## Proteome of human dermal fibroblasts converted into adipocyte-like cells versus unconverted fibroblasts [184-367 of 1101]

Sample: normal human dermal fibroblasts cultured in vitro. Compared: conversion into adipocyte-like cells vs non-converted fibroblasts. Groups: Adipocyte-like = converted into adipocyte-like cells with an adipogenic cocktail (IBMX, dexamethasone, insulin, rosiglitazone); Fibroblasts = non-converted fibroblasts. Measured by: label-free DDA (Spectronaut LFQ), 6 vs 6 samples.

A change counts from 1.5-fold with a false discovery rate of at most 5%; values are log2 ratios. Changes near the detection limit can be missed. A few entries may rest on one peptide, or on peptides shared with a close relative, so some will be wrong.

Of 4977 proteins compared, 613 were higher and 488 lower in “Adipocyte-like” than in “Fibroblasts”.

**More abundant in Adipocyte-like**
gene_name	log2_fold_change	consistent_replicates
EPB41	+3.6	6/6
ANGPTL4	+3.5	6/6
CLN5	+3.5	6/6
TMEM9B	+3.4	6/6
GUSB	+3.4	6/6
NADK2	+3.4	6/6
COX7A1	+3.4	6/6
DCN	+3.3	6/6
PLXDC2	+3.3	6/6
UQCC2	+3.3	6/6
MFF	+3.3	5/6
IRAK1	+3.2	6/6
TANGO2	+3.2	6/6
UQCRH	+3.2	4/4
INPPL1	+3.2	6/6
CLIC2	+3.1	6/6
BACE1	+3.1	6/6
SLC29A1	+3.1	6/6
MMAB	+3.1	6/6
PIP4P2	+3.0	6/6
TMT1A	+3.0	6/6
P2RX4	+3.0	6/6
EVI2B	+3.0	6/6
VKORC1	+3.0	6/6
CD82	+2.9	6/6
BCS1L	+2.9	6/6
MRPL45	+2.9	6/6
SLC2A6	+2.9	6/6
MAOA	+2.9	6/6
MAN2C1	+2.9	6/6
GNPNAT1	+2.9	6/6
COA7	+2.9	6/6
MAPT	+2.8	6/6
CLSTN1	+2.8	6/6
SPATA20	+2.8	6/6
FOXRED1	+2.8	6/6
MRGPRF	+2.8	6/6
IL13RA2	+2.8	6/6
PTGES	+2.8	6/6
ABCD4	+2.8	6/6
LPCAT1	+2.8	6/6
CLCN5	+2.7	6/6
CTSK	+2.7	6/6
NFS1	+2.7	6/6
SNCA	+2.6	6/6
IGFBP6	+2.6	2/2
TK2	+2.6	6/6
C4A	+2.6	6/6
ACSS3	+2.6	6/6
RAB33B	+2.6	6/6
SAFB	+2.6	6/6
SOD3	+2.6	6/6
GOLPH3	+2.6	6/6
MTIF3	+2.6	6/6
GPC4	+2.5	6/6
PIP4P1	+2.5	6/6
SERPINB9	+2.5	6/6
MECP2	+2.5	6/6
PGAP6	+2.4	6/6
FGFR1	+2.4	6/6
PPAT	+2.4	6/6
CDC123	+2.4	3/3
RTF2	+2.4	4/4
HSPA1L	+2.4	6/6
VAMP7	+2.4	6/6
DENND4C	+2.4	6/6
STARD3	+2.3	6/6
CLN3	+2.3	6/6
HINT2	+2.3	6/6
LRRN4CL	+2.3	5/5
ABCA6	+2.3	6/6
NSMAF	+2.3	6/6
NHLRC3	+2.3	6/6
SMIM20	+2.3	6/6
ACOX2	+2.3	6/6
AKR1B10	+2.3	6/6
HSCB	+2.3	5/5
PIR	+2.3	6/6
SELENBP1	+2.2	6/6
GPR137B	+2.2	6/6

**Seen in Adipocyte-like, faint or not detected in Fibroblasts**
symbol	replicates_detected
BDH1	5/6
HGF	5/6
ABHD2	6/6
DMKN	5/6
PDSS2	6/6
OGN	6/6
BBS1	6/6
MRPL34	6/6

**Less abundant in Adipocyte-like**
symbol	log2_fold_change	consistent_replicates
TAGLN	-3.0	6/6
NDE1	-3.0	5/6
RBM10	-3.0	6/6
SYNPO2	-3.0	6/6
NUP107	-2.9	6/6
CBL	-2.9	3/3
UGGT2	-2.9	4/4
PLRG1	-2.8	6/6
YIF1B	-2.8	6/6
HNRNPLL	-2.8	5/5
SPTLC2	-2.8	5/6
GEMIN4	-2.8	3/3
DAGLB	-2.8	6/6
SH3BP4	-2.8	4/4
ITSN2	-2.7	5/5
BCAT1	-2.7	5/5
PPP1R12C	-2.7	6/6
AKAP8	-2.7	6/6
DDX54	-2.7	2/2
ALG1	-2.6	5/5
TEAD1	-2.6	3/3
LMOD1	-2.6	6/6
MCM3	-2.6	6/6
UBE2O	-2.6	6/6
BCAR1	-2.6	6/6
RBM26	-2.6	5/5
MAD1L1	-2.6	6/6
HEATR1	-2.6	5/6
ITPRID2	-2.5	6/6
DNAJC9	-2.5	4/5
STX18	-2.5	6/6
ADIRF	-2.5	6/6
NR3C1	-2.5	6/6
FBXO7	-2.5	5/5
HLA-B	-2.5	6/6
ZNF622	-2.5	5/5
PWP1	-2.5	5/5
SERPINB2	-2.4	6/6
ZPR1	-2.4	6/6
TGFB1I1	-2.4	6/6
MAGI1	-2.4	2/2
ROCK2	-2.4	6/6
RGS10	-2.4	6/6
LARP6	-2.4	6/6
NFKB1	-2.4	6/6
CLPTM1L	-2.3	5/6
STMN2	-2.3	6/6
CGGBP1	-2.3	3/3
KCTD10	-2.3	6/6
B3GLCT	-2.3	6/6
FAR1	-2.3	4/4
LTBP2	-2.3	6/6
SCRN2	-2.2	5/5
NUMB	-2.2	6/6
PRP4K	-2.2	4/4
YY1	-2.2	6/6
PAWR	-2.2	6/6
PYCR2	-2.2	6/6
RASA1	-2.2	5/6
PHLDA3	-2.2	5/5
BMP2K	-2.2	6/6
USP32	-2.2	5/5
MPDZ	-2.2	6/6
SGTB	-2.2	6/6
SNRNP40	-2.2	6/6
BRK1	-2.1	5/6
FGF2	-2.1	4/4
TES	-2.1	6/6
ZFYVE19	-2.1	5/5
CDC42EP1	-2.1	5/5
FEN1	-2.1	5/5
ATP6V1G1	-2.1	5/6
GNG11	-2.1	6/6
NUDCD1	-2.1	6/6
MCM6	-2.1	6/6
CKS2	-2.1	4/4
FXR2	-2.0	5/5
LOXL2	-2.0	6/6
MPHOSPH10	-2.0	4/4
NSUN2	-2.0	6/6
NAA25	-2.0	6/6

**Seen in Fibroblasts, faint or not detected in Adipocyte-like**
gene	replicates_detected
DCAF13	5/6
LEO1	5/6
CTSC	6/6
DNMT1	5/6
MAD2L1	5/6
CLIC3	5/6
PHAX	5/6
SUGP2	5/6
DDX41	5/6
GFPT2	5/6
TOP2A	6/6
SLC20A1	5/6
SLC1A4	6/6
GALNT10	6/6
MYO10	5/6